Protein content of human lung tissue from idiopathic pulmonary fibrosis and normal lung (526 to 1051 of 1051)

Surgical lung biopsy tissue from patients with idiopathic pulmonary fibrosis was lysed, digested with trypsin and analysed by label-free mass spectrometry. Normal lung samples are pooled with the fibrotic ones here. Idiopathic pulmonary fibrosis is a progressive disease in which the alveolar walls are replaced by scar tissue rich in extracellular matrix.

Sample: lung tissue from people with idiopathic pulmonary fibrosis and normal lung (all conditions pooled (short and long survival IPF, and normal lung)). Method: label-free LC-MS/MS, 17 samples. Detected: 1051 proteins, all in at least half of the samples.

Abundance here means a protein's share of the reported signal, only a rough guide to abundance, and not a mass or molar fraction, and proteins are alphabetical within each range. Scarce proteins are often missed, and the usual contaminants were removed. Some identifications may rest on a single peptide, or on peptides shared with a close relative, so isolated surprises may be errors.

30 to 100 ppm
Ig-like domain-containing protein (A0A0G2JRQ6); Very long-chain specific acyl-CoA dehydrogenase, mitochondrial (ACADVL); Aconitase 2 (ACO2); Alcohol dehydrogenase class-3 (ADH5); Agrin (AGRN); Adenosylhomocysteinase (AHCY); GTP:AMP phosphotransferase AK3, mitochondrial (AK3); Aflatoxin B1 aldehyde reductase member 2 (AKR7A2); Delta-aminolevulinic acid dehydratase (ALAD); Annexin A11 (ANXA11); Annexin A3 (ANXA3); Adipocyte plasma membrane-associated protein (APMAP); Apolipoprotein B-100 (APOB); Coatomer subunit delta (ARCN1); PRA1 family protein 3 (ARL6IP5); Actin-related protein 2/3 complex subunit 1B (ARPC1B); Sarcoplasmic/endoplasmic reticulum calcium ATPase 2 (ATP2A2); ATP synthase F(1) complex subunit gamma, mitochondrial (ATP5F1C); V-type proton ATPase subunit B, brain isoform (ATP6V1B2); BRISC and BRCA1-A complex member 1 (BABAM1); Complement component C7 (C7); Carbonic anhydrase 3 (CA3); Cullin-associated NEDD8-dissociated protein 1 (CAND1); Calcyphosin (CAPS); F-actin-capping protein subunit alpha-1 (CAPZA1); Calcium/calmodulin dependent serine protein kinase (CASK); Catalase (CAT); Copper chaperone for superoxide dismutase (CCS).
T-complex protein 1 subunit beta (CCT2); Scavenger receptor cysteine-rich type 1 protein M130 (CD163); CD44 antigen (CD44); Hsp90 co-chaperone Cdc37 (CDC37); Chloride intracellular channel protein 5 (CLIC5); Collagen alpha-1(XVIII) chain (COL18A1); Collagen alpha-2(I) chain (COL1A2); Cystatin-C (CST3); Catenin beta 1 (CTNNB1); Cathepsin B (CTSB); Src substrate cortactin (CTTN); Plasma membrane ascorbate-dependent reductase CYBRD1 (CYBRD1); Sterol 26-hydroxylase, mitochondrial (CYP27A1); Drebrin-like protein (DBNL); ATP-dependent RNA helicase DDX1 (DDX1); Cytoplasmic dynein 1 light intermediate chain 2 (DYNC1LI2); Dynein light chain roadblock-type 1 (DYNLRB1); Very long chain fatty acid elongase 1 (ELOVL1); Endomucin (EMCN); Electron transfer flavoprotein subunit beta (ETFB); Ena/VASP-like protein (EVL); Envoplakin (EVPL); Fatty acid-binding protein 5 (FABP5); Protein FAM3C (FAM3C); Fibrillin-1 (FBN1); Farnesyl pyrophosphate synthase (FDPS); Four and a half LIM domains 1 (FHL1); peptidylprolyl isomerase (FKBP2).
Galactose mutarotase (GALM); Glia maturation factor gamma (GMFG); mannose-1-phosphate guanylyltransferase (GMPPB); Guanine nucleotide-binding protein G(s) subunit alpha isoforms short (GNAS); Glycerol-3-phosphate dehydrogenase, mitochondrial (GPD2); Glutathione S-transferase kappa 1 (GSTK1); Histone H1.3 (H1-3); Histone H2B type 1-K (H2BC12); 40S ribosomal protein S15a (H3BN98); Heme binding protein 1 (HEBP1); HLA class I histocompatibility antigen, B alpha chain (HLA-B); High mobility group nucleosome-binding domain-containing protein 4 (HMGN4); Heterogeneous nuclear ribonucleoprotein D0 (HNRNPD); Isocitrate dehydrogenase [NADP] cytoplasmic (IDH1); Insulin-like growth factor-binding protein 7 (IGFBP7); Immunoglobulin lambda variable 8-61 (IGLV8-61); Kinectin (KTN1); LIM domain-containing protein 1 (LIMD1); Lysophosphatidylcholine acyltransferase 1 (LPCAT1); Lysozyme C (LYZ); Core histone macro-H2A.1 (MACROH2A1); Protein MANBAL (MANBAL); Amine oxidase [flavin-containing] A (MAOA); Microtubule-associated protein RP/EB family member 1 (MAPRE1); S-adenosylmethionine synthase isoform type-2 (MAT2A); Microfibril associated protein 4 (MFAP4); Myosin light chain 12A (MYL12A); N-alpha-acetyltransferase 50 (NAA50).
Nicotinate phosphoribosyltransferase (NAPRT); BOS complex subunit NCLN (NCLN); Protein Niban 2 (NIBAN2); Nidogen-1 (NID1); Nucleolar protein 58 (NOP58); Mimecan (OGN); Oxysterol-binding protein-related protein 8 (OSBPL8); Polyadenylate-binding protein 1 (PABPC1); PDZ and LIM domain protein 7 (PDLIM7); Prohibitin-2 (PHB2); 14 kDa phosphohistidine phosphatase (PHPT1); Phosphatidylinositol 5-phosphate 4-kinase type-2 alpha (PIP4K2A); Plastin-3 (PLS3); PC4 and SFRS1-interacting protein (PSIP1); Proteasome subunit alpha type-3 (PSMA3); Proteasome subunit beta type-9 (PSMB9); Proteasome activator subunit 2 (PSME2); Receptor-type tyrosine-protein phosphatase C (PTPRC); Transcriptional regulator protein Pur-beta (PURB); Ras-related protein Rab-1A (RAB1A); Rac family small GTPase 1 (RAC1); Ras-interacting protein 1 (RASIP1); Ribonucleoprotein, PTB binding 1 (RAVER1); RIMS-binding protein 3C (RIMBP3C); Rho-associated protein kinase 2 (ROCK2); Large ribosomal subunit protein uL16 (RPL10); Large ribosomal subunit protein uL1 (RPL10A); Large ribosomal subunit protein uL15 (RPL27A).
Ribophorin II (RPN2); Small ribosomal subunit protein uS13 (RPS18); Small ribosomal subunit protein uS4 (RPS9); RNA-splicing ligase RtcB homolog (RTCB); RuvB-like 1 (RUVBL1); Protein S100-A10 (S100A10); Scavenger receptor class B member 2 (SCARB2); Sciellin (SCEL); Stromal cell-derived factor 2-like protein 1 (SDF2L1); Septin (SEPTIN11); Splicing factor 1 (SF1); U1 small nuclear ribonucleoprotein A (SNRPA); Sorting nexin (SNX6); Extracellular superoxide dismutase [Cu-Zn] (SOD3); Sulfide:quinone oxidoreductase, mitochondrial (SQOR); Signal recognition particle receptor subunit alpha (SRPRA); Serine/arginine-rich splicing factor 3 (SRSF3); Serine/arginine-rich splicing factor 4 (SRSF4); Serine/arginine-rich splicing factor 7 (SRSF7); Translocon-associated protein subunit gamma (SSR3); Hsc70-interacting protein (ST13); Syntaxin-7 (STX7); Tubulin-specific chaperone A (TBCA); T-complex protein 1 subunit alpha (TCP1); Transferrin receptor protein 1 (TFRC); Protein THEM6 (THEM6); Talin-2 (TLN2); Tropomodulin-3 (TMOD3).
Tensin 1 (TNS1); Tumor protein D54 (TPD52L2); Transthyretin (TTR); SUMO-activating enzyme subunit 2 (UBA2); Ubiquitin-conjugating enzyme E2 variant 2 (UBE2V2); General vesicular transport factor p115 (USO1); Utrophin (UTRN); Vacuolar protein sorting-associated protein 4B (VPS4B).

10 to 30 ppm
3-ketoacyl-CoA thiolase, mitochondrial (ACAA2); Double-stranded RNA-specific adenosine deaminase (ADAR); AH receptor-interacting protein (AIP); Delta-1-pyrroline-5-carboxylate dehydrogenase, mitochondrial (ALDH4A1); Protein AMBP (AMBP); Rabankyrin-5 (ANKFY1); AP-3 complex subunit sigma-1 (AP3S1); Amyloid beta A4 precursor protein-binding family B member 1-interacting protein (APBB1IP); Apolipoprotein L1 (APOL1); Rho guanine nucleotide exchange factor 1 (ARHGEF1).
Actin-related protein 2/3 complex subunit 2 (ARPC2); ATP synthase F(1) complex subunit delta, mitochondrial (ATP5F1D); V-type proton ATPase subunit C 1 (ATP6V1C1); V-type proton ATPase subunit E 1 (ATP6V1E1); Basal cell adhesion molecule (BCAM); Dehydrogenase/reductase SDR family member 6 (BDH2); eIF5-mimic protein 2 (BZW1); Ester hydrolase C11orf54 (C11orf54); Complement C1r (C1R); Complement C5 (C5).
Calmodulin 2 (CALM2); calcium/calmodulin-dependent protein kinase (CAMK2D); Calpain small subunit 1 (CAPNS1); Core-binding factor subunit beta (CBFB); PAT complex subunit CCDC47 (CCDC47); T-complex protein 1 subunit zeta (CCT6A); Tumor necrosis factor receptor superfamily member 5 (CD40); CD99 antigen (CD99); Protein CDV3 homolog (CDV3); Centrosomal protein of 170 kDa (CEP170).
Charged multivesicular body protein 1b (CHMP1B); Chloride intracellular channel protein 6 (CLIC6); CAP-Gly domain-containing linker protein 1 (CLIP1); Cytosolic non-specific dipeptidase (CNDP2); Cytochrome c oxidase assembly factor 3 homolog, mitochondrial (COA3); Cartilage oligomeric matrix protein (COMP); Coatomer subunit alpha (COPA); Coatomer subunit beta (COPB1); Cytochrome c oxidase subunit 6B1 (COX6B1); Cytochrome c oxidase subunit 7C, mitochondrial (COX7C).
Quinone oxidoreductase (CRYZ); Cytochrome b5 (CYB5A); cytochrome-b5 reductase (CYB5R3); DAZ-associated protein 1 (DAZAP1); m7GpppX diphosphatase (DCPS); DDRGK domain-containing protein 1 (DDRGK1); RNA helicase (DDX3X); 2,4-dienoyl-CoA reductase [(3E)-enoyl-CoA-producing], mitochondrial (DECR1); DnaJ homolog subfamily C member 1 (DNAJC1); DnaJ homolog subfamily C member 8 (DNAJC8).
Dynamin-2 (DNM2); Destrin (DSTN); Enoyl-CoA delta isomerase 2 (ECI2); EF-hand calcium-binding domain-containing protein 13 (EFCAB13); EH domain-binding protein 1-like protein 1 (EHBP1L1); EH domain containing 1 (EHD1); Eukaryotic translation initiation factor 2 subunit 2 (EIF2S2); Eukaryotic translation initiation factor 2 subunit 3 (EIF2S3); Eukaryotic translation initiation factor 3 subunit A (EIF3A); Eukaryotic translation initiation factor 3 subunit G (EIF3G).
Eukaryotic translation initiation factor 3 subunit H (EIF3H); Eukaryotic translation initiation factor 3 subunit J (EIF3J); Eukaryotic translation initiation factor 5B (EIF5B); Epithelial membrane protein 2 (EMP2); Endoglin (ENG); Bifunctional epoxide hydrolase 2 (EPHX2); Endoplasmic reticulum resident protein 29 (ERP29); Extended synaptotagmin-1 (ESYT1); Extended synaptotagmin 2 (ESYT2); RNA-binding protein EWS (EWSR1).
rRNA 2'-O-methyltransferase fibrillarin (FBL); Fructose-1,6-bisphosphatase 1 (FBP1); Filamin A interacting protein 1 like (FILIP1L); Flotillin-1 (FLOT1); Flotillin (FLOT2); Far upstream element-binding protein 3 (FUBP3); Vitamin D-binding protein (GC); Glutamate--cysteine ligase (GCLC); GTPase, IMAP family member 4 (GIMAP4); Gliomedin (GLDN).
Glyoxalase domain-containing protein 4 (GLOD4); Aspartate aminotransferase, mitochondrial (GOT2); Eukaryotic peptide chain release factor GTP-binding subunit ERF3A (GSPT1); Host cell factor C1 (HCFC1); High density lipoprotein binding protein (HDLBP); High mobility group nucleosome-binding domain-containing protein 3 (HMGN3); Heme oxygenase 1 (HMOX1); Heterogeneous nuclear ribonucleoprotein A0 (HNRNPA0); Heterogeneous nuclear ribonucleoprotein F (HNRNPF); Heterogeneous nuclear ribonucleoprotein H3 (HNRNPH3).
Heterogeneous nuclear ribonucleoprotein U-like protein 1 (HNRNPUL1); Heat shock 70 kDa protein 4 (HSPA4); Heat shock protein family B (small) member 7 (HSPB7); Isocitrate dehydrogenase [NADP], mitochondrial (IDH2); Immunoglobulin lambda variable 3-21 (IGLV3-21); Protein Red (IK); Integrin alpha-1 (ITGA1); Inter-alpha-trypsin inhibitor heavy chain 3 (ITIH3); BTB/POZ domain-containing protein KCTD12 (KCTD12); 3-ketodihydrosphingosine reductase (KDSR).
Kinesin-1 heavy chain (KIF5B); Importin subunit beta-1 (KPNB1); GTPase KRas (KRAS); Ragulator complex protein LAMTOR5 (LAMTOR5); LIM and calponin homology domains 1 (LIMCH1); Alpha-2-macroglobulin receptor-associated protein (LRPAP1); Leucine-rich repeat-containing protein 47 (LRRC47); Leucine-rich repeat flightless-interacting protein 1 (LRRFIP1); Leucine-rich repeat flightless-interacting protein 2 (LRRFIP2); Lymphocyte-specific protein 1 (LSP1).
Microtubule associated protein 1A (MAP1A); Microtubule-associated protein 1B (MAP1B); Microtubule-associated protein (MAPT); Mitotic interactor and substrate of PLK1 (MISP); Malectin (MLEC); C-type mannose receptor 2 (MRC2); Metallothionein-2 (MT2A); Mucin-5B (MUC5B); Myosin IXB (MYO9B); Asparagine--tRNA ligase, cytoplasmic (NARS1).
Nuclear autoantigenic sperm protein (NASP); Neutral cholesterol ester hydrolase 1 (NCEH1); Negative elongation factor B (NELFB); Nexilin (NEXN); Nidogen-2 (NID2); Nucleobindin-2 (NUCB2); Nuclear migration protein nudC (NUDC); Olfactomedin-like protein 3 (OLFML3); Oxysterol-binding protein-related protein 10 (OSBPL10); Bifunctional phosphoribosylaminoimidazole carboxylase/phosphoribosylaminoimidazole succinocarboxamide synthetase (PAICS).
Bifunctional 3'-phosphoadenosine 5'-phosphosulfate synthase 2 (PAPSS2); Propionyl-CoA carboxylase alpha chain, mitochondrial (PCCA); Procollagen C-endopeptidase enhancer 1 (PCOLCE); Programmed cell death protein 4 (PDCD4); Pyruvate dehydrogenase E1 component subunit beta, mitochondrial (PDHB); Pyridoxal kinase (PDXK); Astrocytic phosphoprotein PEA-15 (PEA15); Phosphoribosylformylglycinamidine synthase (PFAS); D-3-phosphoglycerate dehydrogenase (PHGDH); Phosphatidylinositol-binding clathrin assembly protein (PICALM).
1-phosphatidylinositol 4,5-bisphosphate phosphodiesterase beta-3 (PLCB3); Protein phosphatase 1F (PPM1F); Protein phosphatase 1 regulatory subunit 12A (PPP1R12A); DNA-dependent protein kinase catalytic subunit (PRKDC); Proteasome subunit alpha type-2 (PSMA2); Proteasome subunit alpha type-5 (PSMA5); 26S proteasome regulatory subunit 7 (PSMC2); Serine/threonine-protein phosphatase 2A activator (PTPA); Transcriptional activator protein Pur-alpha (PURA); Paxillin (PXN).
Glycogen phosphorylase, brain form (PYGB); KH domain-containing RNA-binding protein QKI (QKI); Ras-related protein Rab-5B (RAB5B); Ras-related protein Rab-8A (RAB8A); Ras-related protein Rab-8B (RAB8B); Receptor for activated C kinase 1 (RACK1); RNA-binding protein 8A (RBM8A); CapZ-interacting protein (RCSD1); Ribulose-phosphate 3-epimerase (RPE); Large ribosomal subunit protein uL5 (RPL11).
Large ribosomal subunit protein eL14 (RPL14); Ribosomal protein L19 (RPL19); 60S ribosomal protein L29 (RPL29); Large ribosomal subunit protein eL38 (RPL38); Large ribosomal subunit protein uL10 (RPLP0); Large ribosomal subunit protein P2 (RPLP2); Small ribosomal subunit protein eS21 (RPS21); Small ribosomal subunit protein uS12 (RPS23); Small ribosomal subunit protein eS28 (RPS28); RUN and FYVE domain-containing protein 1 (RUFY1).
Protein S100-A8 (S100A8); Serum amyloid A-1 protein (SAA1); SAA2-SAA4 readthrough (SAA2-SAA4); SUMO-activating enzyme subunit 1 (SAE1); Specifically androgen-regulated gene protein (SARG); Signal peptidase complex catalytic subunit SEC11A (SEC11A); Vesicle-trafficking protein SEC22b (SEC22B); Protein transport protein Sec24C (SEC24C); Alpha-2-antiplasmin (SERPINF2); Splicing factor 3B subunit 3 (SF3B3).
Pulmonary surfactant-associated protein B (SFTPB); Endophilin-B1 (SH3GLB1); Solute carrier family 35 member F6 (SLC35F6); Solute carrier organic anion transporter family member 2A1 (SLCO2A1); STE20-like serine/threonine-protein kinase (SLK); Structural maintenance of chromosomes protein 1A (SMC1A); Structural maintenance of chromosomes protein 3 (SMC3); Ribonucloprotein (SNU13); Sorting nexin-5 (SNX5); Signal recognition particle 19 kDa protein (SRP19).
Serine/arginine repetitive matrix protein 2 (SRRM2); STIM1L (STIM1); Syntaxin-12 (STX12); Succinate--CoA ligase [GDP-forming] subunit beta, mitochondrial (SUCLG2); Small ubiquitin-related modifier 2 (SUMO2); FACT complex subunit SPT16 (SUPT16H); Nesprin-1 (SYNE1); ABC-type antigen peptide transporter (TAP1); TAR DNA-binding protein 43 (TARDBP); Treacle ribosome biogenesis factor 1 (TCOF1).
Testin (TES); Trafficking from ER to golgi regulator (TFG); Transforming growth factor beta-1-induced transcript 1 protein (TGFB1I1); Thrombospondin-1 (THBS1); Triokinase/FMN cyclase (TKFC); Transmembrane protein 43 (TMEM43); Tensin-2 (TNS2); Nucleoprotein TPR (TPR); Nucleolar transcription factor 1 (UBTF); UBX domain-containing protein 4 (UBXN4).
Versican core protein (VCAN); Non-selective voltage-gated ion channel VDAC1 (VDAC1); Non-selective voltage-gated ion channel VDAC2 (VDAC2); VPS35 retromer complex component (VPS35); WASH complex subunit 2A (WASHC2A); WD repeat domain 1 (WDR1); X-ray repair cross-complementing protein 5 (XRCC5); Y-box-binding protein 3 (YBX3); Zinc finger protein 207 (ZNF207).

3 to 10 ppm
Alanine--tRNA ligase (AARS1); Costars family protein ABRACL (ABRACL); Acyl-coenzyme A thioesterase 2, mitochondrial (ACOT2); Afamin (AFM); Arf-GAP domain and FG repeat-containing protein 1 (AGFG1); Arf-GAP with Rho-GAP domain, ANK repeat and PH domain-containing protein 1 (ARAP1); Rho guanine nucleotide exchange factor 17 (ARHGEF17); Actin-related protein 2/3 complex subunit 4 (ARPC4); Sarcoplasmic/endoplasmic reticulum calcium ATPase 3 (ATP2A3); ATP synthase F(0) complex subunit j, mitochondrial (ATP5MJ); Branched-chain-amino-acid aminotransferase (BCAT2); Protein BUD31 homolog (BUD31); Chromobox protein homolog 3 (CBX3); Chromobox protein homolog 5 (CBX5).
Coiled-coil and C2 domain-containing protein 1A (CC2D1A); Cell division cycle and apoptosis regulator protein 1 (CCAR1); CD151 antigen (CD151); Cingulin (CGN); Creatine kinase U-type, mitochondrial (CKMT1A); Chloride channel CLIC-like protein 1 (CLCC1); Clathrin interactor 1 (CLINT1); Clathrin light chain B (CLTB); Collagen alpha-1(IV) chain (COL4A1); Collagen alpha-1(V) chain (COL5A1); COMM domain-containing protein 9 (COMMD9); COP9 signalosome complex subunit 5 (COPS5); Coatomer subunit zeta (COPZ1); Probable ATP-dependent RNA helicase DDX5 (DDX5).
DnaJ homolog subfamily B member 1 (DNAJB1); Dynein light chain 1, cytoplasmic (DYNLL1); Early endosome antigen 1 (EEA1); Eukaryotic translation initiation factor 2A (EIF2A); Neutrophil elastase (ELANE); EMAP like 3 (EML3); Echinoderm microtubule-associated protein-like 4 (EML4); Erythrocyte membrane protein band 4.1 like 1 (EPB41L1); Epidermal growth factor receptor pathway substrate 15 (EPS15); ELKS/RAB6-interacting/CAST family member 1 (ERC1); Endoplasmic reticulum lectin 1 (ERLEC1); Adrenodoxin, mitochondrial (FDX1); Fumarate hydratase, mitochondrial (FH); Protein flightless-1 homolog (FLII).
Glucose-6-phosphate 1-dehydrogenase (G6PD); Glutamate--cysteine ligase regulatory subunit (GCLM); Guanine nucleotide-binding protein G(I)/G(S)/G(T) subunit beta-2 (GNB2); Golgi integral membrane protein 4 (GOLIM4); Glutathione synthetase (GSS); Guanylate kinase 1 (GUK1); Histone H2A type 2-B (H2AC21); heme oxygenase (biliverdin-producing) (HMOX2); Heterogeneous nuclear ribonucleoprotein D-like (HNRNPDL); Heterogeneous nuclear ribonucleoprotein R (HNRNPR); Insulin-like growth factor-binding protein 5 (IGFBP5); Immunoglobulin lambda variable 5-45 (IGLV5-45); Inhibitor of nuclear factor kappa-B kinase-interacting protein (IKBIP); Inositol polyphosphate 1-phosphatase (INPP1).
Integrin alpha-M (ITGAM); Integrin alpha-V (ITGAV); Integrin beta-4 (ITGB4); KN motif and ankyrin repeat domain-containing protein 2 (KANK2); Laminin subunit beta-2 (LAMB2); Galectin-3-binding protein (LGALS3BP); Phospholysine phosphohistidine inorganic pyrophosphate phosphatase (LHPP); Leiomodin-1 (LMOD1); Lactotransferrin (LTF); Melanoma-associated antigen D2 (MAGED2); MAP7 domain-containing protein 1 (MAP7D1); Mitogen-activated protein kinase 1 (MAPK1); Microtubule-associated protein RP/EB family member 2 (MAPRE2); Microsomal glutathione S-transferase 2 (MGST2).
Double-strand break repair protein MRE11 (MRE11); Myeloid derived growth factor (MYDGF); Neural cell adhesion molecule 1 (NCAM1); H/ACA ribonucleoprotein complex subunit 2 (NHP2); NAD(P) transhydrogenase, mitochondrial (NNT); Neuropilin-1 (NRP1); Nuclear pore glycoprotein p62 (NUP62); Opioid growth factor receptor (OGFR); Partitioning defective 3 homolog (PARD3); Prenylcysteine oxidase 1 (PCYOX1); 28 kDa heat- and acid-stable phosphoprotein (PDAP1); Programmed cell death 6-interacting protein (PDCD6IP); Prefoldin subunit 2 (PFDN2); Phosphoglucomutase 1 (PGM1).
Phosphopentomutase (PGM2); Pirin (PIR); Phospholipase A2, membrane associated (PLA2G2A); Podocan (PODN); Serine/threonine-protein phosphatase 6 regulatory subunit 1 (PPP6R1); cAMP-dependent protein kinase type II-alpha regulatory subunit (PRKAR2A); Pre-mRNA-processing factor 6 (PRPF6); Protein PRRC2C (PRRC2C); Periaxin (PRX); Prostaglandin reductase 1 (PTGR1); Sulfhydryl oxidase 1 (QSOX1); Reticulophagy regulator 3 (RETREG3); Ribonuclease pancreatic (RNASE1); 60S ribosomal protein L28 (RPL28).
Large ribosomal subunit protein eL34 (RPL34); Ribosomal protein S5 (RPS5); Ras suppressor protein 1 (RSU1); Protein S100-A12 (S100A12); Secretory carrier-associated membrane protein 1 (SCAMP1); Succinate dehydrogenase [ubiquinone] flavoprotein subunit, mitochondrial (SDHA); SH3 domain containing GRB2 like, endophilin B2 (SH3GLB2); Neutral amino acid transporter B(0) (SLC1A5); Mitochondrial 2-oxoglutarate/malate carrier protein (SLC25A11); Zinc transporter SLC39A7 (SLC39A7); SWI/SNF related, matrix associated, actin dependent regulator of chromatin subfamily c member 2 (SMARCC2); Beta-1-syntrophin (SNTB1); SPARC-like protein 1 (SPARCL1); Signal recognition particle subunit SRP68 (SRP68).
Signal transducer and activator of transcription (STAT3); Syntaxin-binding protein 2 (STXBP2); Sulfatase modifying factor 2 (SUMF2); Supervillin (SVIL); Thymocyte nuclear protein 1 (THYN1); Translation machinery-associated protein 7 (TMA7); Transmembrane protein 41B (TMEM41B); Tropomodulin-2 (TMOD2); DNA topoisomerase 2-beta (TOP2B); TRAF-type zinc finger domain-containing protein 1 (TRAFD1); Cdc42-interacting protein 4 (TRIP10); Tubulin beta-6 chain (TUBB6); Thioredoxin domain-containing protein 12 (TXNDC12); Ubiquitin-like modifier-activating enzyme 6 (UBA6).
Ubiquitin carboxyl-terminal hydrolase 14 (USP14); Vesicle-associated membrane protein-associated protein B/C (VAPB); V-set and immunoglobulin domain-containing protein 4 (VSIG4); 14-3-3 protein eta (YWHAH); Zinc finger CCCH-type containing 18 (ZC3H18).

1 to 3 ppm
Uncharacterized protein C1orf198 (C1orf198); Histone-arginine methyltransferase CARM1 (CARM1); Complement component C1q receptor (CD93); Dual specificity protein phosphatase 23 (DUSP23); Phenylalanine--tRNA ligase alpha subunit (FARSA); GPN-loop GTPase 1 (GPN1); Gasdermin-E (GSDME); Hepatoma-derived growth factor-related protein 2 (HDGFL2); Integrin subunit alpha 6 (ITGA6); Junctophilin-2 (JPH2); Core histone macro-H2A.2 (MACROH2A2); LRP chaperone MESD (MESD); Large ribosomal subunit protein mL53 (MRPL53); NADH dehydrogenase [ubiquinone] iron-sulfur protein 2, mitochondrial (NDUFS2); Palmdelphin (PALMD); Peptidyl-prolyl cis-trans isomerase G (PPIG); Ribosomal protein L32 (RPL32); SEC23-interacting protein (SEC23IP); Smoothelin (SMTN); Signal recognition particle subunit SRP72 (SRP72); Serine and arginine rich splicing factor 11 (SRSF11); Tubulin folding cofactor B (TBCB); Uveal autoantigen with coiled-coil domains and ankyrin repeats (UACA); Prefoldin subunit 3 (VBP1); Zinc finger CCCH domain-containing protein 11A (ZC3H11A).

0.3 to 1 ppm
Complement factor D (CFD); Signal peptide peptidase (HM13); Adaptin ear-binding coat-associated protein 2 (NECAP2).